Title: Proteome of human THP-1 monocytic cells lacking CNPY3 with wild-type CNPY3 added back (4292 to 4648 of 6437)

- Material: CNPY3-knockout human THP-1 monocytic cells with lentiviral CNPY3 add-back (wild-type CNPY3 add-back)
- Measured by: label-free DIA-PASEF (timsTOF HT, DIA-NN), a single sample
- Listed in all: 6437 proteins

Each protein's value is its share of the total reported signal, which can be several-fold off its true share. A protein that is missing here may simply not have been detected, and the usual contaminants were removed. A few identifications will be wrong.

rank,gene,accession,description,amount (ppm)
4292,DUSP11,O75319,RNA/RNP complex-1-interacting phosphatase,22
4293,MZT1,Q08AG7,Mitotic-spindle organizing protein 1,22
4294,CASP10,Q92851,Caspase-10,22
4295,DPY19L3,Q6ZPD9,Protein C-mannosyl-transferase DPY19L3,22
4296,OPLAH,O14841,5-oxoprolinase,22
4297,GPATCH8,Q9UKJ3,G patch domain-containing protein 8,22
4298,NSMCE4A,Q9NXX6,Non-structural maintenance of chromosomes element 4 homolog A,22
4299,EZH2,Q15910,Histone-lysine N-methyltransferase EZH2,22
4300,NOL12,Q9UGY1,Nucleolar protein 12,22
4301,NME6,O75414,Nucleoside diphosphate kinase 6,22
4302,ASXL2,Q76L83,Putative Polycomb group protein ASXL2,22
4303,STAM,Q92783,Signal transducing adapter molecule 1,22
4304,KDM4B,O94953,Lysine-specific demethylase 4B,22
4305,ATP1B1,P05026,Sodium/potassium-transporting ATPase subunit beta-1,22
4306,SNX11,Q9Y5W9,Sorting nexin-11,22
4307,CAMKK2,Q96RR4,Calcium/calmodulin-dependent protein kinase kinase 2,22
4308,ZNF579,Q8NAF0,Zinc finger protein 579,22
4309,TRUB1,Q8WWH5,Pseudouridylate synthase TRUB1,22
4310,KIF18B,Q86Y91,Kinesin-like protein KIF18B,22
4311,CLGN,O14967,Calmegin,22
4312,PTGR2,Q8N8N7,Prostaglandin reductase 2,22
4313,CAND2,O75155,Cullin-associated NEDD8-dissociated protein 2,22
4314,NAGLU,P54802,Alpha-N-acetylglucosaminidase,22
4315,AIDA,Q96BJ3,"Axin interactor, dorsalization-associated protein",22
4316,HDDC3,Q8N4P3,"Guanosine-3',5'-bis(diphosphate) 3'-pyrophosphohydrolase MESH1",22
4317,UTP23,Q9BRU9,rRNA-processing protein UTP23 homolog,22
4318,PRUNE1,Q86TP1,Exopolyphosphatase PRUNE1,22
4319,BRAT1,Q6PJG6,Integrator complex assembly factor BRAT1,22
4320,F8A1,P23610,40-kDa huntingtin-associated protein,22
4321,NR2C2,P49116,Nuclear receptor subfamily 2 group C member 2,22
4322,HELZ,P42694,Probable helicase with zinc finger domain,22
4323,POGK,Q9P215,Pogo transposable element with KRAB domain,22
4324,R3HCC1,Q9Y3T6,R3H and coiled-coil domain-containing protein 1,22
4325,RALBP1,Q15311,RalA-binding protein 1,22
4326,RABGAP1L,Q5R372,Rab GTPase-activating protein 1-like,22
4327,L3HYPDH,Q96EM0,Trans-3-hydroxy-L-proline dehydratase,22
4328,CHD9/CHD8/CHD7,Q3L8U1,Chromodomain-helicase-DNA-binding protein 9,22
4329,PI4KB,Q9UBF8,Phosphatidylinositol 4-kinase beta,22
4330,TRIM56,Q9BRZ2,E3 ubiquitin-protein ligase TRIM56,22
4331,ESS2,Q96DF8,Splicing factor ESS-2 homolog,22
4332,TOP3A,Q13472,DNA topoisomerase 3-alpha,22
4333,ISCA2,Q86U28,"Iron-sulfur cluster assembly 2 homolog, mitochondrial",22
4334,ATG16L1,Q676U5,Autophagy-related protein 16-1,22
4335,PTGR3,Q8N4Q0,Prostaglandin reductase 3,22
4336,PNPLA6,Q8IY17,Patatin-like phospholipase domain-containing protein 6,22
4337,MDK,P21741,Midkine,22
4338,AMMECR1,Q9Y4X0,Nuclear protein AMMECR1,22
4339,OXNAD1,Q96HP4,Oxidoreductase NAD-binding domain-containing protein 1,22
4340,SELENOH,Q8IZQ5,Selenoprotein H,22
4341,LENG8,Q96PV6,Leukocyte receptor cluster member 8,22
4342,MACO1,Q8N5G2,Macoilin,22
4343,FECH,P22830,"Ferrochelatase, mitochondrial",22
4344,MARK2,Q7KZI7,Serine/threonine-protein kinase MARK2,22
4345,USF2,Q15853,Upstream stimulatory factor 2,22
4346,INO80E,Q8NBZ0,INO80 complex subunit E,22
4347,COG6,Q9Y2V7,Conserved oligomeric Golgi complex subunit 6,22
4348,C1orf122,Q6ZSJ8,Uncharacterized protein C1orf122,22
4349,STK3,Q13188,Serine/threonine-protein kinase 3,22
4350,ABCB10,Q9NRK6,"ATP-binding cassette sub-family B member 10, mitochondrial",22
4351,IMPACT,Q9P2X3,Protein IMPACT,22
4352,POLR2J,P52435,DNA-directed RNA polymerase II subunit RPB11-a,22
4353,RAB22A,Q9UL26,Ras-related protein Rab-22A,22
4354,PRRC2B,Q5JSZ5,Protein PRRC2B,22
4355,PSD4,Q8NDX1,PH and SEC7 domain-containing protein 4,22
4356,CABIN1,Q9Y6J0,Calcineurin-binding protein cabin-1,22
4357,SMAD3,P84022,Mothers against decapentaplegic homolog 3,22
4358,PSMG3,Q9BT73,Proteasome assembly chaperone 3,22
4359,NDUFA3,O95167,NADH dehydrogenase [ubiquinone] 1 alpha subcomplex subunit 3,22
4360,PPP1R21,Q6ZMI0,Protein phosphatase 1 regulatory subunit 21,22
4361,PNISR,Q8TF01,Arginine/serine-rich protein PNISR,22
4362,PLPPR3,Q6T4P5,Phospholipid phosphatase-related protein type 3,22
4363,SCRN3,Q0VDG4,Secernin-3,22
4364,ARHGAP25,P42331,Rho GTPase-activating protein 25,22
4365,BNIP2,Q12982,BCL2/adenovirus E1B 19 kDa protein-interacting protein 2,22
4366,MED23,Q9ULK4,Mediator of RNA polymerase II transcription subunit 23,22
4367,HECTD1,Q9ULT8,E3 ubiquitin-protein ligase HECTD1,22
4368,PPFIA1,Q13136,Liprin-alpha-1,22
4369,ISG15,P05161,Ubiquitin-like protein ISG15,22
4370,PNKP,Q96T60,Bifunctional polynucleotide phosphatase/kinase,22
4371,SMC6,Q96SB8,Structural maintenance of chromosomes protein 6,22
4372,VPS26B,Q4G0F5,Vacuolar protein sorting-associated protein 26B,22
4373,RUSF1,Q96GQ5,RUS family member 1,22
4374,GTPBP2,Q9BX10,GTP-binding protein 2,22
4375,NCAPH2,Q6IBW4,Condensin-2 complex subunit H2,22
4376,PLS1,Q14651,Plastin-1,22
4377,MCRS1,Q96EZ8,Microspherule protein 1,22
4378,ZNF740,Q8NDX6,Zinc finger protein 740,22
4379,CIZ1,Q9ULV3,Cip1-interacting zinc finger protein,22
4380,NSMCE2,Q96MF7,E3 SUMO-protein ligase NSE2,22
4381,CANT1,Q8WVQ1,Soluble calcium-activated nucleotidase 1,22
4382,PEX3,P56589,Peroxisomal biogenesis factor 3,22
4383,RAD51,Q06609,DNA repair protein RAD51 homolog 1,22
4384,SETMAR,Q53H47,Histone-lysine N-methyltransferase SETMAR,22
4385,ITSN2,Q9NZM3,Intersectin-2,21
4386,ZNF93,P35789,Zinc finger protein 93,21
4387,RALGAPA2,Q2PPJ7,Ral GTPase-activating protein subunit alpha-2,21
4388,MRPL57,Q9BQC6,Large ribosomal subunit protein mL63,21
4389,ACAD10,Q6JQN1,Acyl-CoA dehydrogenase family member 10,21
4390,IFT122,Q9HBG6,Intraflagellar transport protein 122 homolog,21
4391,ERG28,Q9UKR5,Ergosterol biosynthetic protein 28 homolog,21
4392,SKA1,Q96BD8,SKA complex subunit 1,21
4393,GALC,P54803,Galactocerebrosidase,21
4394,GMDS,O60547,"GDP-mannose 4,6 dehydratase",21
4395,AFTPH,Q6ULP2,Aftiphilin,21
4396,SCNM1,Q9BWG6,Sodium channel modifier 1,21
4397,ARK2N,Q96B23,Protein ARK2N,21
4398,ORC1,Q13415,Origin recognition complex subunit 1,21
4399,ALG9,Q9H6U8,"Alpha-1,2-mannosyltransferase ALG9",21
4400,DCAF6,Q58WW2,DDB1- and CUL4-associated factor 6,21
4401,REEP4,Q9H6H4,Receptor expression-enhancing protein 4,21
4402,JMJD4,Q9H9V9,2-oxoglutarate and iron-dependent oxygenase JMJD4,21
4403,DCAKD,Q8WVC6,Dephospho-CoA kinase domain-containing protein,21
4404,PARL,Q9H300,"Presenilin-associated rhomboid-like protein, mitochondrial",21
4405,CNOT8,Q9UFF9,CCR4-NOT transcription complex subunit 8,21
4406,ITGAL,P20701,Integrin alpha-L,21
4407,DNMT3A,Q9Y6K1,DNA (cytosine-5)-methyltransferase 3A,21
4408,ATG101,Q9BSB4,Autophagy-related protein 101,21
4409,TRAFD1,O14545,TRAF-type zinc finger domain-containing protein 1,21
4410,SMYD5,Q6GMV2,Protein-lysine N-trimethyltransferase SMYD5,21
4411,COG3,Q96JB2,Conserved oligomeric Golgi complex subunit 3,21
4412,CTU2,Q2VPK5,Cytoplasmic tRNA 2-thiolation protein 2,21
4413,ACSL5,Q9ULC5,Long-chain-fatty-acid--CoA ligase 5,21
4414,C18orf21,Q32NC0,UPF0711 protein C18orf21,21
4415,MCL1,Q07820,Induced myeloid leukemia cell differentiation protein Mcl-1,21
4416,UBE2G1,P62253,Ubiquitin-conjugating enzyme E2 G1,21
4417,TSC2,P49815,Tuberin,21
4418,MLLT1,Q03111,Protein ENL,21
4419,CEP41,Q9BYV8,Centrosomal protein of 41 kDa,21
4420,DDX55,Q8NHQ9,ATP-dependent RNA helicase DDX55,21
4421,RGS14,O43566,Regulator of G-protein signaling 14,21
4422,BET1,O15155,BET1 homolog,21
4423,PLPP6,Q8IY26,Polyisoprenoid diphosphate/phosphate phosphohydrolase PLPP6,21
4424,IRAK3,Q9Y616,Interleukin-1 receptor-associated kinase 3,21
4425,MYOF,Q9NZM1,Myoferlin,21
4426,WDR41,Q9HAD4,WD repeat-containing protein 41,21
4427,DHRS7B,Q6IAN0,Dehydrogenase/reductase SDR family member 7B,21
4428,AGPAT1,Q99943,1-acyl-sn-glycerol-3-phosphate acyltransferase alpha,21
4429,PRR3,P79522,Proline-rich protein 3,21
4430,AP1G2,O75843,AP-1 complex subunit gamma-like 2,21
4431,RDH14,Q9HBH5,Retinol dehydrogenase 14,21
4432,OGFOD3,Q6PK18,2-oxoglutarate and iron-dependent oxygenase domain-containing protein 3,21
4433,ATRN,O75882,Attractin,21
4434,SEPTIN4,O43236,Septin-4,21
4435,TNFAIP2,Q03169,Tumor necrosis factor alpha-induced protein 2,21
4436,ZFAND1,Q8TCF1,AN1-type zinc finger protein 1,21
4437,PTP4A1,Q93096,Protein tyrosine phosphatase type IVA 1,21
4438,GGPS1,O95749,Geranylgeranyl pyrophosphate synthase,21
4439,RTN3,O95197,Reticulon-3,21
4440,TOR4A,Q9NXH8,Torsin-4A,21
4441,MBLAC2,Q68D91,Acyl-coenzyme A thioesterase MBLAC2,21
4442,VPS8,Q8N3P4,Vacuolar protein sorting-associated protein 8 homolog,21
4443,CRIP1,P50238,Cysteine-rich protein 1,21
4444,TMEM209,Q96SK2,Transmembrane protein 209,21
4445,NADK,O95544,NAD kinase,21
4446,PIK3CB,P42338,"Phosphatidylinositol 4,5-bisphosphate 3-kinase catalytic subunit beta isoform",21
4447,TSPAN14,Q8NG11,Tetraspanin-14,21
4448,TRAF2,Q12933,TNF receptor-associated factor 2,21
4449,INTS12,Q96CB8,Integrator complex subunit 12,21
4450,CNOT6L,Q96LI5,CCR4-NOT transcription complex subunit 6-like,21
4451,AFG2B,Q9BVQ7,ATPase family gene 2 protein homolog B,21
4452,COMMD6,Q7Z4G1,COMM domain-containing protein 6,21
4453,AGO3/AGO2/AGO1,Q9H9G7,Protein argonaute-3,21
4454,HPDL,Q96IR7,4-hydroxyphenylpyruvate dioxygenase-like protein,21
4455,TAOK2,Q9UL54,Serine/threonine-protein kinase TAO2,21
4456,MED19,A0JLT2,Mediator of RNA polymerase II transcription subunit 19,21
4457,DECR2,Q9NUI1,"Peroxisomal 2,4-dienoyl-CoA reductase [(3E)-enoyl-CoA-producing]",21
4458,RNASEL,Q05823,2-5A-dependent ribonuclease,21
4459,STK38,Q15208,Serine/threonine-protein kinase 38,21
4460,SCML2,Q9UQR0,Sex comb on midleg-like protein 2,21
4461,UFSP2,Q9NUQ7,Ufm1-specific protease 2,21
4462,GUF1,Q8N442,"Translation factor GUF1, mitochondrial",21
4463,CARD8,Q9Y2G2,Caspase recruitment domain-containing protein 8,21
4464,ZKSCAN1,P17029,Zinc finger protein with KRAB and SCAN domains 1,21
4465,LANCL2,Q9NS86,LanC-like protein 2,21
4466,EMSY,Q7Z589,BRCA2-interacting transcriptional repressor EMSY,21
4467,IL16,Q14005,Pro-interleukin-16,21
4468,PPP3R1,P63098,Calcineurin subunit B type 1,21
4469,POLR2K,P53803,"DNA-directed RNA polymerases I, II, and III subunit RPABC4",21
4470,KIAA0319L,Q8IZA0,Dyslexia-associated protein KIAA0319-like protein,21
4471,DGKE,P52429,Diacylglycerol kinase epsilon,21
4472,POLR3D,P05423,DNA-directed RNA polymerase III subunit RPC4,21
4473,ZNF800,Q2TB10,Zinc finger protein 800,21
4474,ECD,O95905,Protein ecdysoneless homolog,21
4475,RAB24,Q969Q5,Ras-related protein Rab-24,21
4476,RNF25,Q96BH1,E3 ubiquitin-protein ligase RNF25,21
4477,SMAD5,Q99717,Mothers against decapentaplegic homolog 5,21
4478,CCNL2,Q96S94,Cyclin-L2,21
4479,HARS2,P49590,"Histidine--tRNA ligase, mitochondrial",21
4480,MX2,P20592,Interferon-induced GTP-binding protein Mx2,21
4481,BCL7B,Q9BQE9,B-cell CLL/lymphoma 7 protein family member B,21
4482,NEPRO,Q6NW34,Nucleolus and neural progenitor protein,21
4483,KIN,O60870,DNA/RNA-binding protein KIN17,21
4484,MSL1,Q68DK7,Male-specific lethal 1 homolog,21
4485,VRK2,Q86Y07,Serine/threonine-protein kinase VRK2,21
4486,AKAP17A,Q02040,A-kinase anchor protein 17A,21
4487,ANLN,Q9NQW6,Anillin,21
4488,CRTC1,Q6UUV9,CREB-regulated transcription coactivator 1,20
4489,TBC1D10B,Q4KMP7,TBC1 domain family member 10B,20
4490,THAP11,Q96EK4,THAP domain-containing protein 11,20
4491,ASPH,Q12797,Aspartyl/asparaginyl beta-hydroxylase,20
4492,HDAC5,Q9UQL6,Histone deacetylase 5,20
4493,DOCK11,Q5JSL3,Dedicator of cytokinesis protein 11,20
4494,BCL10,O95999,B-cell lymphoma/leukemia 10,20
4495,ARIH2,O95376,E3 ubiquitin-protein ligase ARIH2,20
4496,NSMCE3,Q96MG7,Non-structural maintenance of chromosomes element 3 homolog,20
4497,FAM241A,Q8N8J7,Uncharacterized protein FAM241A,20
4498,KIF4A,O95239,Chromosome-associated kinesin KIF4A,20
4499,POLG,P54098,DNA polymerase subunit gamma-1,20
4500,RIOK3,O14730,Serine/threonine-protein kinase RIO3,20
4501,CHMP2B,Q9UQN3,Charged multivesicular body protein 2b,20
4502,PPP2R5A,Q15172,Serine/threonine-protein phosphatase 2A 56 kDa regulatory subunit alpha isoform,20
4503,IL17RA,Q96F46,Interleukin-17 receptor A,20
4504,PIK3R2,O00459,Phosphatidylinositol 3-kinase regulatory subunit beta,20
4505,EEIG2,Q5T8I3,EEIG family member 2,20
4506,UNG,P13051,Uracil-DNA glycosylase,20
4507,FADS1,O60427,Acyl-CoA (8-3)-desaturase,20
4508,OTX1,P32242,Homeobox protein OTX1,20
4509,AURKB,Q96GD4,Aurora kinase B,20
4510,WDR81,Q562E7,WD repeat-containing protein 81,20
4511,RECQL5,O94762,ATP-dependent DNA helicase Q5,20
4512,PPOX,P50336,Protoporphyrinogen oxidase,20
4513,CKS2,P33552,Cyclin-dependent kinases regulatory subunit 2,20
4514,NSUN6,Q8TEA1,tRNA (cytosine(72)-C(5))-methyltransferase NSUN6,20
4515,TUSC2,O75896,Tumor suppressor candidate 2,20
4516,ATP13A3,Q9H7F0,Polyamine-transporting ATPase 13A3,20
4517,RMC1,Q96DM3,Regulator of MON1-CCZ1 complex,20
4518,GK,P32189,Glycerol kinase,20
4519,VAV3,Q9UKW4,Guanine nucleotide exchange factor VAV3,20
4520,SPG7,Q9UQ90,Mitochondrial inner membrane m-AAA protease component paraplegin,20
4521,MED12,Q93074,Mediator of RNA polymerase II transcription subunit 12,20
4522,TMF1,P82094,TATA element modulatory factor,20
4523,MAP1LC3B2/MAP1LC3B/MAP1LC3A,A6NCE7,Microtubule-associated protein 1 light chain 3 beta 2,20
4524,ATP11B,Q9Y2G3,Phospholipid-transporting ATPase IF,20
4525,SMG5,Q9UPR3,Nonsense-mediated mRNA decay factor SMG5,20
4526,ATG4B,Q9Y4P1,Cysteine protease ATG4B,20
4527,MEF2C,Q06413,Myocyte-specific enhancer factor 2C,20
4528,SGPL1,O95470,Sphingosine-1-phosphate lyase 1,20
4529,MMGT1,Q8N4V1,ER membrane protein complex subunit 5,20
4530,TCF12,Q99081,Transcription factor 12,20
4531,KIAA2013,Q8IYS2,Uncharacterized protein KIAA2013,20
4532,IMPA2,O14732,Inositol monophosphatase 2,20
4533,SLC38A10,Q9HBR0,Solute carrier family 38 member 10,20
4534,SDE2,Q6IQ49,Splicing regulator SDE2,20
4535,PYCR3,Q53H96,Pyrroline-5-carboxylate reductase 3,20
4536,MED28,Q9H204,Mediator of RNA polymerase II transcription subunit 28,20
4537,GIT1,Q9Y2X7,ARF GTPase-activating protein GIT1,20
4538,ADGRL2,O95490,Adhesion G protein-coupled receptor L2,20
4539,TTC7A,Q9ULT0,Tetratricopeptide repeat protein 7A,20
4540,ABHD17B,Q5VST6,Alpha/beta hydrolase domain-containing protein 17B,20
4541,GNA11,P29992,Guanine nucleotide-binding protein subunit alpha-11,20
4542,EHBP1L1,Q8N3D4,EH domain-binding protein 1-like protein 1,20
4543,ZNF644,Q9H582,Zinc finger protein 644,20
4544,CCDC88B,A6NC98,Coiled-coil domain-containing protein 88B,20
4545,HEATR6,Q6AI08,HEAT repeat-containing protein 6,20
4546,C8orf82,Q6P1X6,UPF0598 protein C8orf82,20
4547,SAMSN1,Q9NSI8,SAM domain-containing protein SAMSN-1,20
4548,LYRM4,Q9HD34,LYR motif-containing protein 4,20
4549,GSTA4,O15217,Glutathione S-transferase A4,20
4550,ING2,Q9H160,Inhibitor of growth protein 2,20
4551,MCRIP2,Q9BUT9,MAPK regulated corepressor interacting protein 2,20
4552,RAD51AP1,Q96B01,RAD51-associated protein 1,20
4553,ARRB2,P32121,Beta-arrestin-2,20
4554,INTS8,Q75QN2,Integrator complex subunit 8,20
4555,PANK4,Q9NVE7,4'-phosphopantetheine phosphatase,20
4556,DCAF12,Q5T6F0,DDB1- and CUL4-associated factor 12,20
4557,NAA16,Q6N069,"N-alpha-acetyltransferase 16, NatA auxiliary subunit",20
4558,LIN37,Q96GY3,Protein lin-37 homolog,20
4559,FHIP2A,Q5W0V3,FHF complex subunit HOOK interacting protein 2A,20
4560,ZNF460,Q14592,Zinc finger protein 460,20
4561,MOSPD2,Q8NHP6,Motile sperm domain-containing protein 2,20
4562,RYBP,Q8N488,RING1 and YY1-binding protein,20
4563,RMND5A,Q9H871,E3 ubiquitin-protein transferase RMND5A,20
4564,SMC5,Q8IY18,Structural maintenance of chromosomes protein 5,20
4565,SLC25A20,O43772,Mitochondrial carnitine/acylcarnitine carrier protein,20
4566,EBAG9,O00559,Receptor-binding cancer antigen expressed on SiSo cells,20
4567,SENP1,Q9P0U3,Sentrin-specific protease 1,20
4568,ZNF362/ZNF384,Q5T0B9,Zinc finger protein 362,20
4569,RECQL4,O94761,ATP-dependent DNA helicase Q4,20
4570,ERCC5,P28715,DNA excision repair protein ERCC-5,20
4571,PRKD2,Q9BZL6,Serine/threonine-protein kinase D2,20
4572,PREX1,Q8TCU6,"Phosphatidylinositol 3,4,5-trisphosphate-dependent Rac exchanger 1 protein",20
4573,WDR44,Q5JSH3,WD repeat-containing protein 44,20
4574,ABHD11,Q8NFV4,sn-1-specific diacylglycerol lipase ABHD11,20
4575,CDK19,Q9BWU1,Cyclin-dependent kinase 19,19
4576,HEMK2,Q9Y5N5,Methyltransferase HEMK2,19
4577,PHF1,O43189,PHD finger protein 1,19
4578,ACP3,P15309,Prostatic acid phosphatase,19
4579,TXLNG,Q9NUQ3,Gamma-taxilin,19
4580,TIMM9,Q9Y5J7,Mitochondrial import inner membrane translocase subunit Tim9,19
4581,LSM14B,Q9BX40,Protein LSM14 homolog B,19
4582,VLDLR,P98155,Very low-density lipoprotein receptor,19
4583,HPS3,Q969F9,BLOC-2 complex member HPS3,19
4584,AUH,Q13825,"Methylglutaconyl-CoA hydratase, mitochondrial",19
4585,DHX40,Q8IX18,Probable ATP-dependent RNA helicase DHX40,19
4586,APOBEC3C,Q9NRW3,DNA dC->dU-editing enzyme APOBEC-3C,19
4587,SIPA1,Q96FS4,Signal-induced proliferation-associated protein 1,19
4588,ME1,P48163,NADP-dependent malic enzyme,19
4589,SYF2,O95926,Pre-mRNA-splicing factor SYF2,19
4590,CYBRD1,Q53TN4,Plasma membrane ascorbate-dependent reductase CYBRD1,19
4591,GTF2H4,Q92759,General transcription factor IIH subunit 4,19
4592,BLM,P54132,RecQ-like DNA helicase BLM,19
4593,FXN,Q16595,"Frataxin, mitochondrial",19
4594,INTS6,Q9UL03,Integrator complex subunit 6,19
4595,THEM4,Q5T1C6,Acyl-coenzyme A thioesterase THEM4,19
4596,SCYL2,Q6P3W7,SCY1-like protein 2,19
4597,NEK6,Q9HC98,Serine/threonine-protein kinase Nek6,19
4598,PDPK1,O15530,3-phosphoinositide-dependent protein kinase 1,19
4599,IL1RN,P18510,Interleukin-1 receptor antagonist protein,19
4600,TRIM27,P14373,Zinc finger protein RFP,19
4601,THEMIS2,Q5TEJ8,Protein THEMIS2,19
4602,EFR3A,Q14156,Protein EFR3 homolog A,19
4603,MED10,Q9BTT4,Mediator of RNA polymerase II transcription subunit 10,19
4604,ALG11,Q2TAA5,"GDP-Man:Man(3)GlcNAc(2)-PP-Dol alpha-1,2-mannosyltransferase",19
4605,INTS14,Q96SY0,Integrator complex subunit 14,19
4606,KDM1B,Q8NB78,Lysine-specific histone demethylase 2,19
4607,NCOR2,Q9Y618,Nuclear receptor corepressor 2,19
4608,MAPKAPK3,Q16644,MAP kinase-activated protein kinase 3,19
4609,FBN2,P35556,Fibrillin-2,19
4610,ZFYVE16,Q7Z3T8,Zinc finger FYVE domain-containing protein 16,19
4611,YIF1B,Q5BJH7,Protein YIF1B,19
4612,TRIM22,Q8IYM9,E3 ubiquitin-protein ligase TRIM22,19
4613,SPINT1,O43278,Kunitz-type protease inhibitor 1,19
4614,NPEPL1,Q8NDH3,Probable aminopeptidase NPEPL1,19
4615,TMEM237,Q96Q45,Transmembrane protein 237,19
4616,SMG8,Q8ND04,Nonsense-mediated mRNA decay factor SMG8,19
4617,CDAN1,Q8IWY9,Codanin-1,19
4618,ATAD2,Q6PL18,ATPase family AAA domain-containing protein 2,19
4619,MND1,Q9BWT6,Meiotic nuclear division protein 1 homolog,19
4620,IDUA,P35475,Alpha-L-iduronidase,19
4621,ALG3,Q92685,"Dol-P-Man:Man(5)GlcNAc(2)-PP-Dol alpha-1,3-mannosyltransferase",19
4622,MRPL52,Q86TS9,Large ribosomal subunit protein mL52,19
4623,RTN4IP1,Q8WWV3,"NAD(P)H oxidoreductase RTN4IP1, mitochondrial",19
4624,NDUFAF1,Q9Y375,"Complex I intermediate-associated protein 30, mitochondrial",19
4625,SCFD2,Q8WU76,Sec1 family domain-containing protein 2,19
4626,OSBPL5,Q9H0X9,Oxysterol-binding protein-related protein 5,19
4627,RABGEF1,Q9UJ41,Rab5 GDP/GTP exchange factor,19
4628,FBXO30,Q8TB52,F-box only protein 30,19
4629,USP22,Q9UPT9,Ubiquitin carboxyl-terminal hydrolase 22,19
4630,SP3,Q02447,Transcription factor Sp3,19
4631,FPGS,Q05932,"Folylpolyglutamate synthase, mitochondrial",19
4632,SPECC1,Q5M775,Cytospin-B,19
4633,AURKA,O14965,Aurora kinase A,19
4634,COMMD10,Q9Y6G5,COMM domain-containing protein 10,19
4635,LONP2,Q86WA8,"Lon protease homolog 2, peroxisomal",19
4636,C11orf68,Q9H3H3,UPF0696 protein C11orf68,19
4637,PHF21A,Q96BD5,PHD finger protein 21A,19
4638,RAD18,Q9NS91,E3 ubiquitin-protein ligase RAD18,19
4639,GPR89A/GPR89B,B7ZAQ6,Golgi pH regulator A,19
4640,MLYCD,O95822,"Malonyl-CoA decarboxylase, mitochondrial",19
4641,NSL1,Q96IY1,Kinetochore-associated protein NSL1 homolog,19
4642,KMT2B,Q9UMN6,Histone-lysine N-methyltransferase 2B,19
4643,RNF169,Q8NCN4,E3 ubiquitin-protein ligase RNF169,19
4644,HSDL1,Q3SXM5,Inactive hydroxysteroid dehydrogenase-like protein 1,19
4645,UBE2A,P49459,Ubiquitin-conjugating enzyme E2 A,19
4646,EEF1AKMT4,P0DPD7,EEF1A lysine methyltransferase 4,19
4647,TCEAL3,Q969E4,Transcription elongation factor A protein-like 3,19
4648,LRSAM1,Q6UWE0,E3 ubiquitin-protein ligase LRSAM1,19